== MGAL_10B038779 (14-3-3 protein epsilon), Mytilus galloprovincialis ==

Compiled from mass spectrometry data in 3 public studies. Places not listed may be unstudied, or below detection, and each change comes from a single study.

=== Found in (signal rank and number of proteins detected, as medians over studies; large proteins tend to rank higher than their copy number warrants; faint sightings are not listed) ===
- hemocytes — rank 56 of 1100 (1 study)
- gill — rank 150 of 3600 (1 study)
- oocytes — rank 570 of 2700 (1 study)